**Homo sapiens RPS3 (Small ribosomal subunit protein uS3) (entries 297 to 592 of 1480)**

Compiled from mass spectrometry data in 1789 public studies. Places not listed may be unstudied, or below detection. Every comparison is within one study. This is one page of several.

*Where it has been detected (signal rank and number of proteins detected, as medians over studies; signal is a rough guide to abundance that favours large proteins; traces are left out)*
Ewing sarcoma cells [rank 140 of 7300 (1 study)]
medulloblastoma tumor [rank 150 of 8300 (1 study)]
HFFF2 cells [rank 140 of 6700 (1 study)]
NCI-H2030 cells [rank 120 of 5600 (2 studies, 78 to 170)]
colon goblet cells [rank 140 of 6800 (1 study)]
Mono-Mac-6 cells [rank 130 of 6000 (1 study)]
pancreatic cancer cells [rank 130 of 6300 (3 studies, 63 to 320)]
HFF-1 cells [rank 110 of 4700 (4 studies, 95 to 260)]
hepatic stellate cells [rank 130 of 6400 (1 study)]
MEG-01 cells [rank 140 of 7300 (2 studies, 54 to 230)]
THP-1 cells (Homo sapiens with Mycobacterium marinum) [rank 92 of 3100 (1 study)]
Caco-2 cells (Homo sapiens with Severe acute respiratory syndrome coronavirus 2) [rank 120 of 5100 (4 studies, 69 to 280)]
CCRF-CEM cells [rank 100 of 3600 (1 study)]
liver metastasis [rank 140 of 7000 (1 study)]
Caco-2 cells [rank 110 of 4500 (7 studies, 64 to 350)]
valve interstitial cells [rank 150 of 7600 (1 study)]
hESC-derived organoids [rank 140 of 7200 (1 study)]
cartilage chondrocytes [rank 94 of 3100 (1 study)]
prostate cancer cells [rank 110 of 4500 (4 studies, 50 to 150)]
placenta barrier model [rank 140 of 7000 (1 study)]
pancreatic islets [rank 120 of 4700 (3 studies, 37 to 160)]
Ishikawa cells [rank 120 of 5400 (2 studies, 120 to 130)]
451Lu cells [rank 110 of 4000 (1 study)]
NCI-H1568 cells [rank 140 of 7200 (1 study)]
OE19 cells [rank 97 of 3200 (1 study)]
LP-1 cells [rank 150 of 8100 (1 study)]
NB1 cells [rank 160 of 8300 (2 studies, 100 to 210)]
U251 cells [rank 130 of 5400 (3 studies, 54 to 140)]
bone marrow stromal stem cells [rank 100 of 3700 (1 study)]
RS4;11 cells [rank 130 of 5800 (1 study)]
OVSAHO cells [rank 120 of 5000 (1 study)]
Kasumi-1 cells [rank 120 of 4500 (3 studies, 58 to 130)]
HFFF-TERT fibroblasts (Homo sapiens with human cytomegalovirus) [rank 130 of 5800 (1 study)]
imBMEP-A cells [rank 100 of 3500 (1 study)]
pancreatic ductal adenocarcinoma xenograft (Homo sapiens with Mus musculus) [rank 92 of 2800 (1 study)]
cervical squamous cell carcinoma cells [rank 140 of 6300 (1 study)]
MCF7 cells [rank 110 of 4100 (38 studies, middle half 78 to 170)]
NCI-H838 cells [rank 98 of 3100 (1 study)]
BT-20 cells [rank 140 of 6000 (2 studies, 130 to 140)]
MOLT-4 cells [rank 130 of 5600 (2 studies, 47 to 220)]
intermediate monocytes [rank 110 of 4100 (1 study)]
ARPE-19 cells [rank 140 of 6600 (2 studies, 110 to 180)]
iPSC-derived podocytes [rank 100 of 3400 (1 study)]
P12-ICHIKAWA cells [rank 100 of 3300 (1 study)]
peripheral blood leukemia cells [rank 130 of 5600 (3 studies)]
skin organoid epidermis [rank 150 of 7100 (1 study)]
PC-3 and PC-3M cells [rank 91 of 2600 (1 study)]
HK-2 cells (Homo sapiens with Severe acute respiratory syndrome coronavirus 2) [rank 120 of 4300 (1 study)]
ACHN cells [rank 100 of 3400 (1 study)]
RD cells (Homo sapiens with Enterovirus A71) [rank 91 of 2600 (1 study)]
KM12L4a cells [rank 130 of 5600 (1 study)]
SK-N-BE(2)-C cells [rank 120 of 4700 (1 study)]
ovarian carcinoma [rank 120 of 4400 (1 study)]
2102Ep cells [rank 100 of 3200 (1 study)]
transplanted colon organoids [rank 120 of 4700 (1 study)]
U1 cells (Homo sapiens with Human immunodeficiency virus 1) [rank 150 of 6400 (1 study)]
QBI-293 cells [rank 150 of 7000 (1 study)]
OCI-AML3 cells [rank 120 of 4300 (3 studies, 40 to 140)]
iPS cells [rank 110 of 3400 (5 studies, 45 to 160)]
skin fibroblasts [rank 120 of 4100 (9 studies, middle half 93 to 150)]
SET-2 cells [rank 140 of 5900 (1 study)]
brain organoids (Homo sapiens with Oropouche virus) [rank 130 of 5200 (1 study)]
SUIT-2 cells [rank 88 of 2300 (2 studies, 86 to 90)]
peripheral blood AML blasts [rank 140 of 5500 (1 study)]
cardiac microtissue [rank 110 of 3300 (1 study)]
MRC-5 cells (Homo sapiens with Simian adenovirus Y25 with Severe acute respiratory syndrome coronavirus 2) [rank 140 of 5900 (1 study)]
Hs 766T cells [rank 90 of 2400 (2 studies, 85 to 96)]
MDA-MB-231 cells [rank 120 of 4100 (40 studies, middle half 83 to 170)]
NCI-H1650 cells [rank 110 of 3300 (1 study)]
pancreatic neuroendocrine neoplasm [rank 160 of 7000 (1 study)]
medulloblastoma [rank 160 of 7700 (2 studies, 140 to 190)]
induced neurons [rank 140 of 5900 (5 studies, 140 to 380)]
ABC-1 cells [rank 110 of 3300 (1 study)]
KBM-7 cells [rank 160 of 7500 (1 study)]
MCF10A cells [rank 110 of 3400 (11 studies, middle half 68 to 130)]
SeAx cells [rank 110 of 3500 (1 study)]
WaGa cells (Homo sapiens with Merkel cell polyomavirus) [rank 120 of 4200 (1 study)]
MM.1S cells [rank 140 of 5600 (8 studies, middle half 120 to 180)]
Panc 10.05 cells [rank 140 of 5500 (1 study)]
ECRF24 cells [rank 110 of 3300 (1 study)]
LN-18 cells [rank 90 of 2300 (1 study)]
HPNE cells [rank 97 of 2600 (2 studies, 44 to 150)]
A549 cells (Homo sapiens with Human adenovirus C serotype 5) [rank 140 of 5600 (1 study)]
HFE cells [rank 78 of 1700 (1 study)]
low-density neutrophils [rank 110 of 3200 (1 study)]
THP-1 macrophages [rank 120 of 4000 (10 studies, middle half 100 to 140)]
VCaP cells [rank 150 of 6300 (2 studies, 120 to 180)]
A549-ACE2 cells (Homo sapiens with Severe acute respiratory syndrome-related coronavirus) [rank 140 of 5700 (1 study)]
MKN45 cells [rank 95 of 2400 (1 study)]
dentate gyrus [rank 140 of 4900 (1 study)]
22Rv1 cells [rank 140 of 5100 (9 studies, middle half 64 to 160)]
BT-549 cells [rank 150 of 5900 (4 studies, 96 to 210)]
H226 cells [rank 110 of 3100 (1 study)]
A549-ACE2 cells [rank 150 of 5700 (3 studies, 140 to 190)]
PNT1A cells [rank 140 of 5300 (1 study)]
GSC456 glioblastoma stem cells [rank 170 of 7000 (1 study)]
CD8+ T cells [rank 96 of 2400 (4 studies, 48 to 190)]
SaOS-2 cells [rank 170 of 7000 (1 study)]
Huh7 xenograft tumor (Homo sapiens with Mus musculus) [rank 130 of 4400 (1 study)]
U-87 MG cells [rank 140 of 5200 (4 studies, 44 to 360)]
SK-HEP-1 cells [rank 120 of 3600 (1 study)]
RPMI-8226 cells [rank 140 of 4900 (3 studies, 89 to 260)]
naive T cells [rank 150 of 5400 (1 study)]
tumor [rank 160 of 6200 (1 study)]
NUGC cells [rank 95 of 2200 (1 study)]
breast tumor [rank 110 of 3200 (9 studies, middle half 110 to 160)]
lung microvascular endothelial cells [rank 140 of 4600 (1 study)]
HPB-ALL cells [rank 120 of 3200 (1 study)]
KURAMOCHI cells [rank 140 of 5100 (1 study)]
RPTEC/TERT1 cells [rank 120 of 3300 (2 studies, 110 to 130)]
craniopharyngioma [rank 120 of 3600 (1 study)]
hTERT-BJ-5ta fibroblasts [rank 98 of 2300 (1 study)]
OMM2.3 cells [rank 120 of 3300 (1 study)]
dermal lymphatic endothelial cells [rank 140 of 4600 (1 study)]
iPSC-derived microglia [rank 140 of 4800 (4 studies, 80 to 370)]
bronchial epithelial cells [rank 120 of 3700 (3 studies, 71 to 300)]
pancreatic tumor epithelium [rank 120 of 3200 (1 study)]
dental pulp stem cells [rank 140 of 4400 (1 study)]
articular chondrocytes [rank 130 of 4000 (2 studies, 99 to 160)]
bone marrow mesenchymal stromal cells [rank 140 of 4800 (2 studies, 130 to 160)]
CD8+ T cell clones [rank 110 of 2800 (1 study)]
CD3+ T cells [rank 120 of 3100 (1 study)]
pancreatic duct-like organoids [rank 150 of 5200 (2 studies, 110 to 190)]
HSMM-C3 cells [rank 140 of 4100 (1 study)]
honeycomb cyst airway [rank 120 of 3500 (1 study)]
KMS-34 cells [rank 140 of 4700 (1 study)]
stem cell-derived cardiomyocyte aggregates [rank 130 of 4000 (1 study)]
RH36 cells [rank 140 of 4300 (1 study)]
limbal epithelial stem cells [rank 140 of 4100 (1 study)]
MKL-1 cells (Homo sapiens with Merkel cell polyomavirus) [rank 130 of 3900 (1 study)]
CaOV3 cells [rank 150 of 5000 (1 study)]
A-498 cells [rank 160 of 5300 (2 studies, 120 to 190)]
SEM cells [rank 190 of 8100 (1 study)]
NCH82 cells [rank 110 of 2600 (1 study)]
BEAS-2B cells [rank 110 of 2500 (3 studies, 94 to 120)]
Expi293F cells [rank 130 of 3400 (1 study)]
umbilical vein endothelial cells [rank 140 of 4100 (6 studies, 38 to 150)]
C-28/I2 cells [rank 140 of 3800 (1 study)]
NALM-6 cells [rank 200 of 8100 (1 study)]
OVCAR-8 cells [rank 170 of 6000 (3 studies, 170 to 280)]
HMEC-1 cells [rank 130 of 3300 (1 study)]
embryonic stem cells [rank 190 of 7100 (6 studies, 42 to 740)]
SCC13 cells [rank 150 of 4400 (1 study)]
HMC3 cells [rank 200 of 8100 (2 studies, 120 to 290)]
memory T cells [rank 170 of 5500 (1 study)]
C-33 A cells [rank 83 of 1400 (1 study)]
BT12 cells [rank 110 of 2400 (1 study)]
colorectal tumor [rank 140 of 4000 (5 studies, 57 to 340)]
UPMM3 cells [rank 130 of 3200 (1 study)]
bone marrow leukemic blasts [rank 100 of 2200 (1 study)]
Capan-2 cells [rank 110 of 2400 (3 studies, 110 to 130)]
SCC-25 cells [rank 130 of 3300 (1 study)]
liver microtissues [rank 82 of 1300 (1 study)]
myotubes [rank 110 of 2500 (3 studies, 86 to 220)]
PEER cells [rank 130 of 3400 (1 study)]
NB4 cells [rank 160 of 4900 (2 studies, 110 to 210)]
WPMY-1 cells [rank 130 of 3100 (1 study)]
naive B cells [rank 130 of 3300 (2 studies, 100 to 160)]
gastric tumor tissue immune cells [rank 93 of 1600 (1 study)]
stratum corneum [rank 140 of 3500 (1 study)]
OV81.2 cells [rank 200 of 7200 (1 study)]
double-positive cells [rank 180 of 5800 (1 study)]
AML blasts [rank 180 of 5800 (2 studies, 160 to 190)]
GP2d cells [rank 180 of 6200 (1 study)]
AsPC-1 cells [rank 150 of 4000 (3 studies, 100 to 250)]
A549 cells (Homo sapiens with Severe acute respiratory syndrome coronavirus 2) [rank 150 of 4100 (4 studies, 64 to 230)]
SNU-387 cells [rank 190 of 6300 (2 studies, 78 to 290)]
keratinocytes [rank 150 of 4100 (6 studies, 93 to 230)]
enteroids [rank 190 of 6300 (1 study)]
92-1 cells [rank 130 of 2900 (1 study)]
SW480 and SW620 cells [rank 140 of 3700 (1 study)]
HaCaT cells [rank 110 of 2200 (10 studies, middle half 78 to 150)]
MRC-5 cells [rank 140 of 3500 (3 studies, 100 to 170)]
SW48 cells [rank 140 of 3400 (1 study)]
A549-ACE2 cells (Homo sapiens with Severe acute respiratory syndrome coronavirus 2) [rank 180 of 5700 (3 studies, 160 to 220)]
HSB-2 cells [rank 140 of 3300 (1 study)]
HPDE cells [rank 120 of 2500 (1 study)]
RT-112 cells [rank 120 of 2600 (2 studies, 110 to 130)]
neural progenitor cells [rank 150 of 4000 (6 studies, 82 to 1300)]
iPSC-derived neuronal cells [rank 210 of 7600 (1 study)]
mature monocyte-derived dendritic cells (Homo sapiens with human herpesvirus 1) [rank 150 of 3800 (1 study)]
pericytes (Homo sapiens with Human immunodeficiency virus 1 with Severe acute respiratory syndrome coronavirus 2) [rank 200 of 6500 (1 study)]
LN-229 cells [rank 110 of 2000 (2 studies, 42 to 170)]
HPAC cells [rank 120 of 2400 (3 studies, 110 to 160)]
iPSC-derived astrocytes [rank 200 of 6800 (4 studies, 47 to 320)]
A549-hACE2 cells [rank 200 of 6700 (1 study)]
lymphoblastoid cells [rank 150 of 3600 (2 studies, 89 to 200)]
meibomian gland carcinoma cells [rank 150 of 3800 (1 study)]
neuroblastoma cells [rank 97 of 1600 (3 studies, 33 to 130)]
astrocytes (Homo sapiens with Severe acute respiratory syndrome coronavirus 2) [rank 180 of 5600 (1 study)]
cardiac fibroblasts [rank 140 of 3200 (2 studies, 86 to 190)]
astrocytes (Homo sapiens with Human immunodeficiency virus 1 with Severe acute respiratory syndrome coronavirus 2) [rank 180 of 5600 (1 study)]
triple-negative breast cancer cells [rank 120 of 2300 (1 study)]
MDA-MB-231-LM2 cells [rank 180 of 5600 (1 study)]
conventional CD4+ T cells [rank 140 of 3000 (1 study)]
lung tumor [rank 170 of 4700 (5 studies, 34 to 380)]
LNCaP-abl cells [rank 110 of 1900 (1 study)]
SK-N-SH cells (Homo sapiens with West Nile virus) [rank 140 of 3200 (1 study)]
H460 cells [rank 170 of 4800 (2 studies, 98 to 250)]
H1688 cells [rank 120 of 2200 (1 study)]
iPSC-derived macrophages [rank 170 of 4500 (4 studies, 140 to 200)]
T47D cells [rank 160 of 4300 (8 studies, middle half 130 to 190)]
colon organoids [rank 150 of 3300 (3 studies, 84 to 190)]
UPMD2 cells [rank 140 of 3200 (1 study)]
trophoblast stem cells [rank 180 of 5200 (2 studies, 73 to 290)]
iPSC-derived cardiomyocytes [rank 170 of 4600 (8 studies, middle half 130 to 200)]
iPSC-derived midbrain dopaminergic neurons [rank 210 of 6800 (2 studies, 180 to 240)]
monocyte-derived mature dendritic cells (Homo sapiens with Human alphaherpesvirus 1) [rank 160 of 3900 (1 study)]
mature monocyte-derived dendritic cells [rank 160 of 3800 (1 study)]
prostate tumor xenograft [rank 99 of 1500 (1 study)]
metastatic tumor [rank 120 of 2100 (1 study)]
H1944 cells [rank 130 of 2700 (1 study)]
nasal epithelium ALI culture [rank 170 of 4300 (1 study)]
OVCAR-3 cells [rank 220 of 7300 (3 studies, 72 to 370)]
neurons [rank 200 of 5800 (1 study)]
A549-hACE2 cells (Homo sapiens with Severe acute respiratory syndrome coronavirus 2) [rank 210 of 6700 (1 study)]
SK-N-SH cells [rank 150 of 3300 (1 study)]
LOUCY cells [rank 160 of 3600 (1 study)]
1BR3-hTERT cells [rank 220 of 7400 (1 study)]
gastric tumor tissue [rank 100 of 1500 (1 study)]
SK-BR-3 cells [rank 200 of 5600 (3 studies, 140 to 460)]
cardiac organoids [rank 190 of 5200 (2 studies, 180 to 210)]
foreskin fibroblasts [rank 140 of 3000 (3 studies, 140 to 360)]
luminal progenitor cells [rank 200 of 5800 (1 study)]
HCCLM3 cells [rank 200 of 5800 (1 study)]
epithelium overlying fibroblastic foci [rank 130 of 2500 (1 study)]
myoblasts (Homo sapiens with Zika virus) [rank 150 of 3300 (1 study)]
cultured adipocytes [rank 210 of 6000 (1 study)]
colon [rank 160 of 3500 (10 studies, middle half 120 to 290)]
patient-derived tumoroids [rank 220 of 6600 (1 study)]
786-O cells [rank 110 of 1600 (3 studies, 78 to 170)]
neural stem cell spheroids [rank 140 of 2600 (1 study)]
UPMM2 cells [rank 150 of 3000 (1 study)]
jejunal mucosa [rank 220 of 6400 (1 study)]
cytotrophoblast progenitor cells [rank 150 of 2900 (1 study)]
monocyte-derived mature dendritic cells [rank 170 of 3900 (1 study)]
AMO-1 cells [rank 170 of 3900 (2 studies, 91 to 250)]
BPH1 cells [rank 110 of 1600 (1 study)]
PANC-1 cells [rank 170 of 3800 (10 studies, middle half 99 to 190)]
OMM2.5 cells [rank 160 of 3400 (1 study)]
skin tumor [rank 160 of 3500 (2 studies, 150 to 180)]
SK-N-SH cells (Homo sapiens with Japanese encephalitis virus) [rank 160 of 3200 (1 study)]
AML cells [rank 210 of 5800 (4 studies, 38 to 310)]
regulatory T cells [rank 150 of 3100 (1 study)]
HSC-6 cells [rank 160 of 3200 (1 study)]
iPSC-derived myoblasts [rank 210 of 5700 (1 study)]
VM-Cub-1 cells [rank 140 of 2400 (1 study)]
spleen [rank 160 of 3200 (1 study)]
podocytes [rank 140 of 2700 (2 studies, 92 to 200)]
MDA-MB-436 cells [rank 110 of 1600 (1 study)]
monocytes [rank 150 of 2900 (4 studies, 73 to 820)]
RCC4 cells [rank 220 of 6300 (1 study)]
oral squamous cell carcinoma [rank 190 of 4600 (1 study)]
epidermis [rank 120 of 1900 (5 studies, 77 to 140)]
Huh-7 Lunet cells [rank 150 of 2700 (1 study)]
breast lobules [rank 85 of 900 (1 study)]
monocyte-derived mature dendritic cells (Homo sapiens with Human alphaherpesvirus 2) [rank 180 of 3900 (1 study)]
myoblasts [rank 150 of 2700 (2 studies, 130 to 160)]
fibroblasts (Homo sapiens with Murine respirovirus) [rank 240 of 7300 (1 study)]
CFPAC-1 cells [rank 130 of 2200 (2 studies, 120 to 150)]
iPSC-derived skeletal muscle cells [rank 98 of 1200 (1 study)]
iPSC-derived neural cells [rank 260 of 8300 (1 study)]
glioblastoma tumor [rank 160 of 3100 (1 study)]
nasal epithelium ALI culture (Homo sapiens with Severe acute respiratory syndrome coronavirus 2) [rank 190 of 4300 (1 study)]
small airway [rank 150 of 2600 (1 study)]
endometrial organoids [rank 95 of 1100 (1 study)]
teratoma [rank 170 of 3400 (1 study)]
pericytes (Homo sapiens with Severe acute respiratory syndrome coronavirus 2) [rank 240 of 6500 (1 study)]
cortical organoids [rank 200 of 4800 (5 studies, 73 to 390)]
bone marrow stromal cells [rank 160 of 2800 (2 studies, 80 to 230)]
Tig120 fibroblasts [rank 170 of 3500 (1 study)]
head and neck squamous cell carcinoma tumor [rank 280 of 9200 (1 study)]
mature scar [rank 110 of 1400 (1 study)]
esophagus [rank 160 of 2800 (6 studies, 68 to 340)]
blastocyst [rank 230 of 5800 (1 study)]
KARPAS-45 cells [rank 180 of 3400 (1 study)]
brainstem organoids [rank 170 of 3000 (1 study)]
adipose-derived stem cells [rank 170 of 3100 (1 study)]
frontal lobe [rank 170 of 3000 (1 study)]
SW1710 cells [rank 150 of 2500 (1 study)]
SiHa cells [rank 120 of 1400 (1 study)]
tubulointerstitium [rank 110 of 1300 (1 study)]
HLE-B3 cells [rank 210 of 4600 (1 study)]
synovial membrane [rank 260 of 7000 (1 study)]
coronary artery endothelial cells [rank 190 of 3900 (4 studies, 100 to 290)]
SK-MEL-239 cells [rank 210 of 4700 (1 study)]
MDA-MB-415 cells [rank 200 of 4000 (1 study)]
iPSC-derived neural stem cells [rank 120 of 1500 (1 study)]
liver spheroids [rank 190 of 3700 (2 studies, 180 to 200)]
oral squamous cell carcinoma tissue [rank 130 of 1700 (1 study)]
proximal tubular epithelial cells [rank 250 of 6400 (1 study)]
skeletal muscle organoids [rank 95 of 920 (1 study)]
esophageal epithelium [rank 160 of 2500 (1 study)]
medial ganglionic eminence [rank 87 of 760 (1 study)]
anterior lens capsule [rank 230 of 5500 (1 study)]
endometrium [rank 200 of 4000 (1 study)]